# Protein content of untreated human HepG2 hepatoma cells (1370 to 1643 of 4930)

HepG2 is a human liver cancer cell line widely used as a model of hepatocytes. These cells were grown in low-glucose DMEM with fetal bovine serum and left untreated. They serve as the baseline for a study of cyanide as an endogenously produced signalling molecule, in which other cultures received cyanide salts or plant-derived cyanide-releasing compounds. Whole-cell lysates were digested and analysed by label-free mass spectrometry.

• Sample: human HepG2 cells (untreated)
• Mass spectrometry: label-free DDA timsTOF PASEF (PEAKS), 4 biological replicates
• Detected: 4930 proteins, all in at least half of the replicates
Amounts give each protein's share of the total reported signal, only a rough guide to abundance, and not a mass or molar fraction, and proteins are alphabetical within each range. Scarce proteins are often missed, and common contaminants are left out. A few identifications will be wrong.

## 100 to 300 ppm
• A2ML1, Alpha-2-macroglobulin-like protein 1
• AATF, Protein AATF
• ABCD1, ATP-binding cassette sub-family D member 1
• ABCD3, ATP-binding cassette sub-family D member 3
• ABCE1, ATP-binding cassette sub-family E member 1
• ACADS, Short-chain specific acyl-CoA dehydrogenase, mitochondrial
• ACO1, Cytoplasmic aconitate hydratase
• ACSF2, Medium-chain acyl-CoA ligase ACSF2, mitochondrial
• ACTB, Actin, cytoplasmic 1
• ACTR2, Actin-related protein 2
• ADAR, Double-stranded RNA-specific adenosine deaminase
• ADD1, Alpha-adducin
• ADPGK, ADP-dependent glucokinase
• ADPRS, ADP-ribosylhydrolase ARH3
• AGFG1, Arf-GAP domain and FG repeat-containing protein 1
• AGFG2, Arf-GAP domain and FG repeat-containing protein 2
• AHCYL1, S-adenosylhomocysteine hydrolase-like protein 1
• AJUBA, LIM domain-containing protein ajuba
• AK1, Adenylate kinase isoenzyme 1
• AKAP1, A-kinase anchor protein 1, mitochondrial
• ANP32B, Acidic leucine-rich nuclear phosphoprotein 32 family member B
• AP1M1, AP-1 complex subunit mu-1
• AP3D1, AP-3 complex subunit delta-1
• APLP2, Amyloid beta precursor like protein 2
• APOL2, Apolipoprotein L2
• ARF3, ADP-ribosylation factor 3
• ARF4, ADP-ribosylation factor 4
• ARL6IP5, PRA1 family protein 3
• ARPC1B, Actin-related protein 2/3 complex subunit 1B
• ARPC2, Actin-related protein 2/3 complex subunit 2
• ASF1A, Histone chaperone ASF1A
• ASNS, Asparagine synthetase [glutamine-hydrolyzing]
• ATL2, Atlastin-2
• ATP13A1, Endoplasmic reticulum transmembrane helix translocase
• ATP5ME, ATP synthase F(0) complex subunit e, mitochondrial
• AUP1, Lipid droplet-regulating VLDL assembly factor AUP1
• B4GAT1, Beta-1,4-glucuronyltransferase 1
• BRD3, Bromodomain-containing protein 3
• CAPNS1, Calpain small subunit 1
• CAST, Calpastatin
• CBFB, Core-binding factor subunit beta
• CBR1, Carbonyl reductase [NADPH] 1
• CCDC17, Coiled-coil domain-containing protein 17
• CD2BP2, CD2 antigen cytoplasmic tail-binding protein 2
• CDC40, Pre-mRNA-processing factor 17
• CDK5RAP3, CDK5 regulatory subunit-associated protein 3
• CEBPZ, CCAAT/enhancer-binding protein zeta
• CHMP6, Charged multivesicular body protein 6
• CHORDC1, Cysteine and histidine-rich domain-containing protein 1
• CLCC1, Chloride channel CLIC-like protein 1
• CLIC4, Chloride intracellular channel protein 4
• CLPB, Mitochondrial disaggregase
• CLPTM1, Putative lipid scramblase CLPTM1
• CLPX, ATP-dependent clpX-like chaperone, mitochondrial
• CLYBL, Citramalyl-CoA lyase, mitochondrial
• CNN2, Calponin-2
• COPS3, COP9 signalosome complex subunit 3
• CORO1A, Coronin-1A
• CYB561D2, Transmembrane reductase CYB561D2
• CYBA, Cytochrome b-245 light chain
• DAZAP1, DAZ-associated protein 1
• DCAF8, DDB1- and CUL4-associated factor 8
• DCP1A, mRNA-decapping enzyme 1A
• DHFR, Dihydrofolate reductase
• DNAJA2, DnaJ homolog subfamily A member 2
• DRG1, Developmentally-regulated GTP-binding protein 1
• DYNLRB1, Dynein light chain roadblock-type 1
• EARS2, Nondiscriminating glutamyl-tRNA synthetase EARS2, mitochondrial
• ECI1, Enoyl-CoA delta isomerase 1, mitochondrial
• ECI2, Enoyl-CoA delta isomerase 2
• EFHD2, EF-hand domain-containing protein D2
• EIF2AK2, Interferon-induced, double-stranded RNA-activated protein kinase
• EIF2B2, Translation initiation factor eIF2B subunit beta
• EIF3H, Eukaryotic translation initiation factor 3 subunit H
• EIF4E, Eukaryotic translation initiation factor 4E
• EIPR1, EARP and GARP complex-interacting protein 1
• ELP1, Elongator complex protein 1
• EMC2, ER membrane protein complex subunit 2
• ENO2, Gamma-enolase
• ERLIN2, Erlin-2
• ESF1, ESF1 homolog
• EXOSC5, Exosome complex component RRP46
• FABP5, Fatty acid-binding protein 5
• FKBP15, FK506-binding protein 15
• GADD45GIP1, Large ribosomal subunit protein mL64
• GALE, UDP-glucose 4-epimerase
• GAMT, Guanidinoacetate N-methyltransferase
• GAR1, H/ACA ribonucleoprotein complex subunit 1
• GBF1, Golgi-specific brefeldin A-resistance guanine nucleotide exchange factor 1
• GEMIN5, Gem-associated protein 5
• GGT1, Glutathione hydrolase 1 proenzyme
• GIGYF2, GRB10-interacting GYF protein 2
• GLOD4, Glyoxalase domain-containing protein 4
• GLRX3, Glutaredoxin-3
• GMPPA, Mannose-1-phosphate guanylyltransferase regulatory subunit alpha
• GNAS, Guanine nucleotide-binding protein G(s) subunit alpha isoforms short
• GNL3, Guanine nucleotide-binding protein-like 3
• GOLGA5, Golgin subfamily A member 5
• GSN, Gelsolin
• GSPT1, Eukaryotic peptide chain release factor GTP-binding subunit ERF3A
• GSS, Glutathione synthetase
• HEATR1, HEAT repeat-containing protein 1
• HEBP1, Heme-binding protein 1
• HIF1AN, Hypoxia-inducible factor 1-alpha inhibitor
• HIGD1A, HIG1 domain family member 1A, mitochondrial
• HINT2, Adenosine 5'-monophosphoramidase HINT2
• HK2, Hexokinase-2
• HMGB3, High mobility group protein B3
• IGSF1, Immunoglobulin superfamily member 1
• ILK, Scaffold protein ILK
• IMP4, U3 small nucleolar ribonucleoprotein protein IMP4
• INF2, Inverted formin-2
• IPO5, Importin-5
• ITGA2, Integrin alpha-2
• ITPR2, Inositol 1,4,5-trisphosphate-gated calcium channel ITPR2
• JUP, Junction plakoglobin
• KDM1A, Lysine-specific histone demethylase 1A
• KIFC1, Kinesin-like protein KIFC1
• LGALS1, Galectin-1
• MAD1L1, Mitotic spindle assembly checkpoint protein MAD1
• MAPRE2, Microtubule-associated protein RP/EB family member 2
• MAT2B, Methionine adenosyltransferase 2 subunit beta
• MBOAT7, Membrane-bound acylglycerophosphatidylinositol O-acyltransferase MBOAT7
• MCM4, DNA replication licensing factor MCM4
• MDC1, Mediator of DNA damage checkpoint protein 1
• METAP1, Methionine aminopeptidase 1
• MFAP1, Microfibrillar-associated protein 1
• MGAT1, Alpha-1,3-mannosyl-glycoprotein 2-beta-N-acetylglucosaminyltransferase
• MIA2, Melanoma inhibitory activity protein 2
• MINPP1, Multiple inositol polyphosphate phosphatase 1
• MLEC, Malectin
• MRPL13, Large ribosomal subunit protein uL13m
• MRPL17, Large ribosomal subunit protein bL17m
• MRPL2, Large ribosomal subunit protein uL2m
• MRPL24, Large ribosomal subunit protein uL24m
• MRPL46, Large ribosomal subunit protein mL46
• MRPL53, Large ribosomal subunit protein mL53
• MRPL57, Large ribosomal subunit protein mL63
• MRPS18A, Large ribosomal subunit protein mL66
• MRPS27, Small ribosomal subunit protein mS27
• MRPS7, Small ribosomal subunit protein uS7m
• MRPS9, Small ribosomal subunit protein uS9m
• MSH2, DNA mismatch repair protein Msh2
• MSH6, DNA mismatch repair protein Msh6
• MTHFD1L, Monofunctional C1-tetrahydrofolate synthase, mitochondrial
• MTREX, Exosome RNA helicase MTR4
• MVD, Diphosphomevalonate decarboxylase
• MYG1, MYG1 exonuclease
• MYO18A, Unconventional myosin-XVIIIa
• NAA15, N-alpha-acetyltransferase 15, NatA auxiliary subunit
• NAT10, RNA cytidine acetyltransferase
• NDC1, Nucleoporin NDC1
• NDRG1, Protein NDRG1
• NDRG2, Protein NDRG2
• NDRG3, Protein NDRG3
• NDUFS2, NADH dehydrogenase [ubiquinone] iron-sulfur protein 2, mitochondrial
• NELFA, Negative elongation factor A
• NHERF2, Na(+)/H(+) exchange regulatory cofactor NHE-RF2
• NNT, NAD(P) transhydrogenase, mitochondrial
• NOB1, RNA-binding protein NOB1
• NOP16, Nucleolar protein 16
• NOP53, Ribosome biogenesis protein NOP53
• NPLOC4, Nuclear protein localization protein 4 homolog
• NSA2, Ribosome biogenesis protein NSA2 homolog
• NT5DC1, 5'-nucleotidase domain-containing protein 1
• NUP153, Nuclear pore complex protein Nup153
• OTUD7A, OTU domain-containing protein 7A
• P3H1, Prolyl 3-hydroxylase 1
• P4HA1, Prolyl 4-hydroxylase subunit alpha-1
• PAF1, RNA polymerase II-associated factor 1 homolog
• PANK2, Pantothenate kinase 2, mitochondrial
• PCCA, Propionyl-CoA carboxylase alpha chain, mitochondrial
• PCYOX1, Prenylcysteine oxidase 1
• PDCD6, Programmed cell death protein 6
• PDE12, 2',5'-phosphodiesterase 12
• PDHX, Pyruvate dehydrogenase protein X component, mitochondrial
• PDIA5, Protein disulfide-isomerase A5
• PDLIM2, PDZ and LIM domain protein 2
• PDXK, Pyridoxal kinase
• PEAK1, Inactive tyrosine-protein kinase PEAK1
• PFDN2, Prefoldin subunit 2
• PICALM, Phosphatidylinositol-binding clathrin assembly protein
• PIPOX, Peroxisomal sarcosine oxidase
• PKN1, Serine/threonine-protein kinase N1
• PLPBP, Pyridoxal phosphate homeostasis protein
• PLS3, Plastin-3
• PMM2, Phosphomannomutase 2
• PNO1, RNA-binding protein PNO1
• POFUT1, GDP-fucose protein O-fucosyltransferase 1
• POLR1A, DNA-directed RNA polymerase I subunit RPA1
• PPA1, Inorganic pyrophosphatase
• PPAN, Suppressor of SWI4 1 homolog
• PPP1CB, Serine/threonine-protein phosphatase PP1-beta catalytic subunit
• PPP2R2A, Serine/threonine-protein phosphatase 2A 55 kDa regulatory subunit B alpha isoform
• PRRC2A, Protein PRRC2A
• PSMB6, Proteasome subunit beta type-6
• PSMD13, 26S proteasome non-ATPase regulatory subunit 13
• PTGES3, Prostaglandin E synthase 3
• PTPN11, Tyrosine-protein phosphatase non-receptor type 11
• PYGB, Glycogen phosphorylase, brain form
• PYGL, Glycogen phosphorylase, liver form
• Q6ZSR9, Uncharacterized protein FLJ45252
• QDPR, Dihydropteridine reductase
• QKI, KH domain-containing RNA-binding protein QKI
• RABEP2, Rab GTPase-binding effector protein 2
• RBBP7, Histone-binding protein RBBP7
• RBM15, RNA-binding protein 15
• RBM17, Splicing factor 45
• RBM42, RNA-binding protein 42
• RCC2, Protein RCC2
• RDH11, Retinol dehydrogenase 11
• RFC4, Replication factor C subunit 4
• RFC5, Replication factor C subunit 5
• RNF114, E3 ubiquitin-protein ligase RNF114
• RPF1, Ribosome production factor 1
• RPIA, Ribose-5-phosphate isomerase
• RPL18A, Large ribosomal subunit protein eL20
• RPS29, Small ribosomal subunit protein uS14
• RRS1, Ribosome biogenesis regulatory protein homolog
• RSRC2, Arginine/serine-rich coiled-coil protein 2
• RTKN, Rhotekin
• SAE1, SUMO-activating enzyme subunit 1
• SAP30BP, SAP30-binding protein
• SARS2, Serine--tRNA ligase, mitochondrial
• SDF2L1, Stromal cell-derived factor 2-like protein 1
• SEC24C, Protein transport protein Sec24C
• SEC63, Translocation protein SEC63 homolog
• SF3B6, Splicing factor 3B subunit 6
• SH3GL1, Endophilin-A2
• SHTN1, Shootin-1
• SLC1A4, Neutral amino acid transporter A
• SLC35E1, Solute carrier family 35 member E1
• SMARCE1, SWI/SNF-related matrix-associated actin-dependent regulator of chromatin subfamily E member 1
• SNAPIN, SNARE-associated protein Snapin
• SNRPA1, U2 small nuclear ribonucleoprotein A'
• SNW1, SNW domain-containing protein 1
• SPSB4, SPRY domain-containing SOCS box protein 4
• SRBD1, S1 RNA-binding domain-containing protein 1
• SRP68, Signal recognition particle subunit SRP68
• STAT3, Signal transducer and activator of transcription 3
• STX5, Syntaxin-5
• SUMO1, Small ubiquitin-related modifier 1
• SUPT5H, Transcription elongation factor SPT5
• SUPT6H, Transcription elongation factor SPT6
• SYMPK, Symplekin
• TACO1, Translational activator of cytochrome c oxidase 1
• TAPBP, Tapasin
• TBCB, Tubulin-folding cofactor B
• TIAL1, Nucleolysin TIAR
• TIMM13, Mitochondrial import inner membrane translocase subunit Tim13
• TMEM165, Putative divalent cation/proton antiporter TMEM165
• TMEM209, Transmembrane protein 209
• TMX1, Thioredoxin-related transmembrane protein 1
• TP53RK, EKC/KEOPS complex subunit TP53RK
• TPM1, Tropomyosin alpha-1 chain
• TRIM24, Transcription intermediary factor 1-alpha
• TRIM71, E3 ubiquitin-protein ligase TRIM71
• TRIR, Telomerase RNA component interacting RNase
• TSN, Translin
• TUBB8, Tubulin beta-8 chain
• TXNDC17, Thioredoxin domain-containing protein 17
• TYMS, Thymidylate synthase
• U2AF1, Splicing factor U2AF 35 kDa subunit
• UGGT1, UDP-glucose:glycoprotein glucosyltransferase 1
• UROD, Uroporphyrinogen decarboxylase
• UTP14A, U3 small nucleolar RNA-associated protein 14 homolog A
• UTP3, Something about silencing protein 10
• VPS4B, Vacuolar protein sorting-associated protein 4B
• WBP11, WW domain-binding protein 11
• XYLB, Xylulose kinase
• YLPM1, YLP motif-containing protein 1
• YTHDF2, YTH domain-containing family protein 2
• ZC3H13, Zinc finger CCCH domain-containing protein 13
• ZGPAT, Zinc finger CCCH-type with G patch domain-containing protein